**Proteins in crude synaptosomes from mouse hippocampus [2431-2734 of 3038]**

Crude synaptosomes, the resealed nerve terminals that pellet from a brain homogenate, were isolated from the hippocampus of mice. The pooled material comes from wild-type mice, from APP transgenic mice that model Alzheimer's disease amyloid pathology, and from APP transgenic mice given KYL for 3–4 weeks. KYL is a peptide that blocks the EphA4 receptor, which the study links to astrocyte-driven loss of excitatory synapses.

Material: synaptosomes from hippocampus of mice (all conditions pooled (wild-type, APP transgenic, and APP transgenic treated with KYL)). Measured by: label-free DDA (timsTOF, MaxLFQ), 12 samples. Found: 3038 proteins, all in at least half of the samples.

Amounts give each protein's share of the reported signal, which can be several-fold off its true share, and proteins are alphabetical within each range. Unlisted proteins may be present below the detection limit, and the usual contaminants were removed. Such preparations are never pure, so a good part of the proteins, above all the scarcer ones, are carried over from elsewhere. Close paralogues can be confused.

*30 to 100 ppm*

| Gene | Name |
| --- | --- |
| Aamdc | Mth938 domain-containing protein |
| Aars2 | Alanine--tRNA ligase, mitochondrial |
| Aass | Alpha-aminoadipic semialdehyde synthase, mitochondrial |
| Abce1 | ATP-binding cassette sub-family E member 1 |
| Abl2 | Tyrosine-protein kinase ABL2 |
| Abraxas2 | BRISC complex subunit Abraxas 2 |
| Acot11 | Acyl-coenzyme A thioesterase 11 |
| Acsl4 | Long-chain-fatty-acid--CoA ligase 4 |
| Acss1 | Acetyl-coenzyme A synthetase 2-like, mitochondrial |
| Adgrl2 | Adhesion G protein-coupled receptor L2 |
| Adissp | Adipose-secreted signaling protein |
| Adprh | ADP-ribosylhydrolase ARH1 |
| Adprs | ADP-ribosylhydrolase ARH3 |
| Agpat5 | 1-acyl-sn-glycerol-3-phosphate acyltransferase epsilon |
| Ahnak | AHNAK nucleoprotein (desmoyokin) |
| Akap12 | A-kinase anchor protein 12 |
| Akr7a2 | Aflatoxin B1 aldehyde reductase member 2 |
| Aldh18a1 | Delta-1-pyrroline-5-carboxylate synthase |
| Amigo1 | Amphoterin-induced protein 1 |
| Apba1 | Amyloid-beta A4 precursor protein-binding family A member 1 |
| Apc | Adenomatous polyposis coli protein |
| Appl2 | DCC-interacting protein 13-beta |
| Arfgef2 | Brefeldin A-inhibited guanine nucleotide-exchange protein 2 |
| Arhgap5 | Rho GTPase-activating protein 5 |
| Arhgef12 | Rho guanine nucleotide exchange factor 12 |
| Arhgef9 | Rho guanine nucleotide exchange factor 9 |
| Arpc1b | Actin-related protein 2/3 complex subunit 1B |
| Asl | Argininosuccinate lyase |
| Atox1 | Copper transport protein ATOX1 |
| Atpaf1 | ATP synthase mitochondrial F1 complex assembly factor 1 |
| Avl9 | Late secretory pathway protein AVL9 homolog |
| Bcl2l1 | Bcl-2-like protein 1 |
| Bcs1l | Mitochondrial chaperone BCS1 |
| Bltp1 | Bridge-like lipid transfer protein family member 1 |
| Bltp3b | Bridge-like lipid transfer protein family member 3B |
| Bola1 | BolA-like protein 1 |
| Braf | Serine/threonine-protein kinase B-raf |
| Btbd17 | BTB/POZ domain-containing protein 17 |
| Bub3 | Mitotic checkpoint protein BUB3 |
| C4b | Complement C4-B |
| Calcoco1 | Calcium-binding and coiled-coil domain-containing protein 1 |
| Camsap1 | Calmodulin-regulated spectrin-associated protein 1 |
| Camsap2 | Calmodulin-regulated spectrin-associated protein 2 |
| Cbr3 | Carbonyl reductase [NADPH] 3 |
| Ccdc22 | Coiled-coil domain-containing protein 22 |
| Ccdc6 | Coiled-coil domain-containing protein 6 |
| Cd44 | CD44 antigen |
| Cdk14 | Cyclin-dependent kinase 14 |
| Cdk17 | Cyclin-dependent kinase 17 |
| Celsr2 | Cadherin EGF LAG seven-pass G-type receptor 2 |
| Chgb | Secretogranin-1 |
| Chid1 | Chitinase domain-containing protein 1 |
| Chordc1 | Cysteine and histidine-rich domain-containing protein 1 |
| Chp1 | Calcineurin B homologous protein 1 |
| Clcn3 | H(+)/Cl(-) exchange transporter 3 |
| Clcn6 | H(+)/Cl(-) exchange transporter 6 |
| Clip3 | CAP-Gly domain-containing linker protein 3 |
| Clns1a | Methylosome subunit pICln |
| Clpx | ATP-dependent clpX-like chaperone, mitochondrial |
| Cmtm5 | CKLF-like MARVEL transmembrane domain-containing protein 5 |
| Cnnm2 | Metal transporter CNNM2 |
| Cntn3 | Contactin-3 |
| Coa6 | Cytochrome c oxidase assembly factor 6 homolog |
| Commd10 | COMM domain-containing protein 10 |
| Coq4 | Ubiquinone biosynthesis protein COQ4 homolog, mitochondrial |
| Coq7 | NADPH-dependent 3-demethoxyubiquinone 3-hydroxylase, mitochondrial |
| Coro1b | Coronin-1B |
| Coro7 | Coronin-7 |
| Creld1 | Protein disulfide isomerase Creld1 |
| Crocc | Rootletin |
| Csmd2 | CUB and Sushi multiple domains 2 |
| Csnk1e | Casein kinase I isoform epsilon |
| Cspg4 | Chondroitin sulfate proteoglycan 4 |
| Ctsz | Cathepsin Z |
| Cul1 | Cullin-1 |
| Cul2 | Cullin-2 |
| Cx3cl1 | Fractalkine |
| Cyth3 | Cytohesin-3 |
| D2hgdh | D-2-hydroxyglutarate dehydrogenase, mitochondrial |
| Daam2 | Disheveled-associated activator of morphogenesis 2 |
| Ddn | Dendrin |
| Dhx30 | ATP-dependent RNA helicase DHX30 |
| Diaph2 | Protein diaphanous homolog 2 |
| Dip2c | Dip2c protein |
| Dnajc16 | DnaJ homolog subfamily C member 16 |
| Dnajc19 | Mitochondrial import inner membrane translocase subunit TIM14 |
| Dock7 | Dedicator of cytokinesis protein 7 |
| Dtd2 | D-aminoacyl-tRNA deacylase 2 |
| Edil3 | EGF-like repeat and discoidin I-like domain-containing protein 3 |
| Eif3a | Eukaryotic translation initiation factor 3 subunit A |
| Eif3h | Eukaryotic translation initiation factor 3 subunit H |
| Elavl3 | ELAV-like protein 3 |
| Eml2 | Echinoderm microtubule-associated protein-like 2 |
| Epb41 | Protein 4.1 |
| Epb41l2 | Band 4.1-like protein 2 |
| Ephb3 | Ephrin type-B receptor 3 |
| Ephx1 | Epoxide hydrolase 1 |
| Ephx2 | Bifunctional epoxide hydrolase 2 |
| Fabp3 | Fatty acid-binding protein, heart |
| Fam234a | Protein FAM234A |
| Fcgr2 | Low affinity immunoglobulin gamma Fc region receptor II |
| Fkbp4 | Peptidyl-prolyl cis-trans isomerase FKBP4 |
| Flna | Filamin-A |
| Fn3k | Fructosamine-3-kinase |
| Frmpd3 | FERM and PDZ domain-containing 3 |
| Ftl1 | Ferritin |
| Gabra4 | Gamma-aminobutyric acid receptor subunit alpha-4 |
| Gmps | GMP synthase [glutamine-hydrolyzing] |
| Gnpda1 | Glucosamine-6-phosphate deaminase 1 |
| Golga5 | Golgin subfamily A member 5 |
| Golph3 | Golgi phosphoprotein 3 |
| Gorasp2 | Golgi reassembly-stacking protein 2 |
| Gpt | Alanine aminotransferase 1 |
| Gpt2 | Alanine aminotransferase 2 |
| Grk6 | G protein-coupled receptor kinase 6 |
| Grsf1 | G-rich sequence factor 1 |
| Gsto1 | Glutathione S-transferase omega-1 |
| Gtf2i | General transcription factor II-I |
| Gucy1b1 | Guanylate cyclase soluble subunit beta-1 |
| H1-5 | Histone H1.5 |
| H4c1 | Histone H4 |
| Hap1 | Huntingtin-associated protein 1 |
| Hapln2 | Hyaluronan and proteoglycan link protein 2 |
| Hectd4 | HECT domain E3 ubiquitin protein ligase 4 |
| Hivep2 | Transcription factor HIVEP2 |
| Hnrnpr | Heterogeneous nuclear ribonucleoprotein R |
| Hsd11b1 | 11-beta-hydroxysteroid dehydrogenase 1 |
| Huwe1 | E3 ubiquitin-protein ligase HUWE1 |
| Iars1 | Isoleucine--tRNA ligase, cytoplasmic |
| Idi1 | Isopentenyl-diphosphate Delta-isomerase 1 |
| Ighm | Immunoglobulin heavy constant mu |
| Il1rapl1 | Interleukin-1 receptor accessory protein-like 1 |
| Iqcb1 | IQ calmodulin-binding motif-containing protein 1 |
| Irgm1 | Immunity-related GTPase family M protein 1 |
| Itga6 | Integrin alpha-6 |
| Jak1 | Tyrosine-protein kinase |
| Jam2 | Junctional adhesion molecule B |
| Kcna4 | Potassium voltage-gated channel subfamily A member 4 |
| Kctd4 | BTB/POZ domain-containing protein KCTD4 |
| Kif3a | Kinesin-like protein KIF3A |
| Lamtor2 | Ragulator complex protein LAMTOR2 |
| Lmo7 | LIM domain only 7 |
| Lmtk2 | Serine/threonine-protein kinase LMTK2 |
| Lrfn5 | Leucine-rich repeat and fibronectin type-III domain-containing protein 5 |
| Lrp1b | Low-density lipoprotein receptor-related protein 1B |
| Lrrc8a | Volume-regulated anion channel subunit LRRC8A |
| Lrrfip1 | Leucine-rich repeat flightless-interacting protein 1 |
| Lyn | Tyrosine-protein kinase Lyn |
| Madd | MAP kinase-activating death domain protein |
| Man2b1 | Lysosomal alpha-mannosidase |
| Map9 | Microtubule-associated protein 9 |
| Mast1 | Microtubule-associated serine/threonine-protein kinase 1 |
| Mdga2 | MAM domain-containing glycosylphosphatidylinositol anchor protein 2 |
| Meak7 | MTOR-associated protein MEAK7 |
| Mien1 | Migration and invasion enhancer 1 |
| Mindy2 | Ubiquitin carboxyl-terminal hydrolase MINDY-2 |
| Mlycd | Malonyl-CoA decarboxylase, mitochondrial |
| Mpi | Mannose-6-phosphate isomerase |
| Mpp1 | 55 kDa erythrocyte membrane protein |
| Mrpl11 | Large ribosomal subunit protein uL11m |
| Mrps9 | Small ribosomal subunit protein uS9m |
| Msra | Mitochondrial peptide methionine sulfoxide reductase |
| Mtpap | Poly(A) RNA polymerase, mitochondrial |
| Mycbp2 | E3 ubiquitin-protein ligase MYCBP2 |
| Myrip | Rab effector MyRIP |
| Nars2 | Asparaginyl-tRNA synthetase |
| Nav1 | Neuron navigator 1 |
| Ncoa7 | Nuclear receptor coactivator 7 |
| Ndufaf1 | Complex I intermediate-associated protein 30, mitochondrial |
| Ndufaf7 | Protein arginine methyltransferase NDUFAF7, mitochondrial |
| Nf1 | Neurofibromin |
| Nherf2 | Na(+)/H(+) exchange regulatory cofactor NHE-RF2 |
| Nkiras1 | NF-kappa-B inhibitor-interacting Ras-like protein 1 |
| Nsmf | NMDA receptor synaptonuclear signaling and neuronal migration factor |
| Ntng2 | Netrin-G2 |
| Nudt9 | ADP-ribose pyrophosphatase, mitochondrial |
| Osbpl1a | Oxysterol-binding protein-related protein 1 |
| P33monox | Putative monooxygenase p33MONOX |
| Pals1 | Protein PALS1 |
| Pcdh19 | Protocadherin-19 |
| Pcyt1b | Choline-phosphate cytidylyltransferase B |
| Pcyt2 | Ethanolamine-phosphate cytidylyltransferase |
| Pde1b | Dual specificity calcium/calmodulin-dependent 3',5'-cyclic nucleotide phosphodiesterase 1B |
| Pde4b | Phosphodiesterase |
| Pde6d | Retinal rod rhodopsin-sensitive cGMP 3',5'-cyclic phosphodiesterase subunit delta |
| Pdp1 | [Pyruvate dehydrogenase [acetyl-transferring]]-phosphatase 1, mitochondrial |
| Pdpk1 | 3-phosphoinositide-dependent protein kinase 1 |
| Pex5 | Peroxisomal targeting signal 1 receptor |
| Pik3c3 | Phosphatidylinositol 3-kinase catalytic subunit type 3 |
| Plcl2 | Inactive phospholipase C-like protein 2 |
| Plekha5 | Pleckstrin homology domain-containing, family A member 5 |
| Pmch | Pro-MCH |
| Poglut1 | Protein O-glucosyltransferase 1 |
| Poldip2 | Polymerase delta-interacting protein 2 |
| Ppfia4 | Protein tyrosine phosphatase, receptor type, f polypeptide (PTPRF),-interacting protein (liprin), alpha 4 |
| Ppp1r16b | Protein phosphatase 1 regulatory inhibitor subunit 16B |
| Pptc7 | Protein phosphatase PTC7 homolog |
| Prex2 | Phosphatidylinositol 3,4,5-trisphosphate-dependent Rac exchanger 2 protein |
| Prmt5 | Protein arginine N-methyltransferase 5 |
| Prpsap2 | Phosphoribosyl pyrophosphate synthase-associated protein 2 |
| Psmb2 | Proteasome subunit beta type-2 |
| Pten | Phosphatidylinositol 3,4,5-trisphosphate 3-phosphatase and dual-specificity protein phosphatase PTEN |
| Ptp4a1 | Protein tyrosine phosphatase type IVA 1 |
| Ptpn23 | Tyrosine-protein phosphatase non-receptor type 23 |
| Ptrhd1 | Putative peptidyl-tRNA hydrolase PTRHD1 |
| Pycr3 | Pyrroline-5-carboxylate reductase 3 |
| Q8K207 | Uncharacterized protein C1orf21 homolog |
| Rab33a | Ras-related protein Rab-33A |
| Rab3gap2 | Rab3 GTPase-activating protein non-catalytic subunit |
| Rabgap1 | Rab GTPase-activating protein 1 |
| Rabggtb | Geranylgeranyl transferase type-2 subunit beta |
| Rac3 | Ras-related C3 botulinum toxin substrate 3 |
| Rap1gap2 | Rap1 GTPase-activating protein 2 |
| Raph1 | Ras association (RalGDS/AF-6) and pleckstrin homology domains 1 |
| Rasa3 | Ras GTPase-activating protein 3 |
| Rbp1 | Retinol-binding protein 1 |
| Rcn1 | Reticulocalbin-1 |
| Reps2 | RalBP1-associated Eps domain-containing protein 2 |
| Rhot2 | Mitochondrial Rho GTPase 2 |
| Rmnd1 | Required for meiotic nuclear division protein 1 homolog |
| Rnmt | mRNA cap guanine-N(7) methyltransferase |
| Rnpep | Aminopeptidase B |
| Robo1 | Roundabout homolog 1 |
| Rpl21 | Large ribosomal subunit protein eL21 |
| Rps7 | Small ribosomal subunit protein eS7 |
| Rras | Ras-related protein R-Ras |
| Rundc3a | RUN domain-containing protein 3A |
| Rwdd1 | RWD domain-containing protein 1 |
| S100b | Protein S100-B |
| Sbds | Ribosome maturation protein SBDS |
| Scn1a | Sodium channel protein type 1 subunit alpha |
| Scn8a | Sodium channel protein type 8 subunit alpha |
| Sco1 | Protein SCO1 homolog, mitochondrial |
| Scrn3 | Secernin-3 |
| Scyl1 | N-terminal kinase-like protein |
| Sdhaf4 | Succinate dehydrogenase assembly factor 4, mitochondrial |
| Sec14l2 | SEC14-like protein 2 |
| Selenof | Selenoprotein F |
| Sema4d | Semaphorin-4D |
| Serpina1a | Alpha-1-antitrypsin 1-1 |
| Serpine2 | Glia-derived nexin |
| Serpinh1 | Serpin H1 |
| Serpini1 | Neuroserpin |
| Sgpl1 | Sphingosine-1-phosphate lyase 1 |
| Shroom2 | Protein Shroom2 |
| Slc23a2 | Solute carrier family 23 member 2 |
| Slc25a20 | Mitochondrial carnitine/acylcarnitine carrier protein |
| Slc25a25 | Mitochondrial adenyl nucleotide antiporter SLC25A25 |
| Slc25a51 | Mitochondrial nicotinamide adenine dinucleotide transporter SLC25A51 |
| Slc9a7 | Sodium/hydrogen exchanger 7 |
| Slitrk2 | SLIT and NTRK-like protein 2 |
| Smim12 | Small integral membrane protein 12 |
| Smpdl3b | Acid sphingomyelinase-like phosphodiesterase 3b |
| Sms | Spermine synthase |
| Snta1 | Alpha-1-syntrophin |
| Snx16 | Sorting nexin-16 |
| Spag9 | C-Jun-amino-terminal kinase-interacting protein 4 |
| Srm | Spermidine synthase |
| Srsf6 | Serine/arginine-rich splicing factor 6 |
| Stau1 | Double-stranded RNA-binding protein Staufen homolog 1 |
| Strip1 | Striatin-interacting protein 1 |
| Stt3a | Dolichyl-diphosphooligosaccharide--protein glycosyltransferase subunit STT3A |
| Stx17 | Syntaxin-17 |
| Sult4a1 | Sulfotransferase 4A1 |
| Sv2c | Synaptic vesicle glycoprotein 2C |
| Tbcb | Tubulin-folding cofactor B |
| Tceal3 | Transcription elongation factor A protein-like 3 |
| Tln1 | Talin-1 |
| Tmem106b | Transmembrane protein 106B |
| Tmem222 | Transmembrane protein 222 |
| Tmem63b | Mechanosensitive cation channel TMEM63B |
| Tnc | Tenascin |
| Tnpo1 | Transportin-1 |
| Tomm40l | Mitochondrial import receptor subunit TOM40B |
| Trappc10 | Trafficking protein particle complex subunit 10 |
| Trappc12 | Trafficking protein particle complex subunit 12 |
| Trhde | Thyrotropin-releasing hormone-degrading ectoenzyme |
| Tsg101 | Tumor susceptibility gene 101 protein |
| Tsr2 | Pre-rRNA-processing protein TSR2 homolog |
| Ttc1 | Tetratricopeptide repeat protein 1 |
| Tubg2 | Tubulin gamma-2 chain |
| Txnrd1 | Thioredoxin reductase 1, cytoplasmic |
| Ubl4a | Ubiquitin-like protein 4A |
| Unc5c | Netrin receptor UNC5C |
| Uqcc1 | Ubiquinol-cytochrome c reductase complex assembly factor 1 |
| Usp46 | Ubiquitin carboxyl-terminal hydrolase 46 |
| Vps28 | Vacuolar protein sorting-associated protein 28 homolog |
| Vps33b | Vacuolar protein sorting-associated protein 33B |
| Vps39 | Vam6/Vps39-like protein |
| Vps50 | Syndetin |
| Vti1a | Vesicle transport through interaction with t-SNAREs homolog 1A |
| Xpo1 | Exportin-1 |
| Zzef1 | Zinc finger ZZ-type and EF-hand domain-containing protein 1 |

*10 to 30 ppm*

| Gene name | Protein |
| --- | --- |
| Cnnm1 | Metal transporter CNNM1 |
| Gfra2 | GDNF family receptor alpha-2 |
| Lgi2 | Leucine-rich repeat LGI family member 2 |
| Mlc1 | Membrane protein MLC1 |
| Ppp2r5b | Serine/threonine-protein phosphatase 2A 56 kDa regulatory subunit beta isoform |
| Prkab2 | 5'-AMP-activated protein kinase subunit beta-2 |
| Rbm14 | RNA-binding protein 14 |
| Sh3bp1 | SH3 domain-binding protein 1 |
| Srp14 | Signal recognition particle 14 kDa protein |
| Trmu | Mitochondrial tRNA-specific 2-thiouridylase 1 |
| Tsc2 | Tuberin |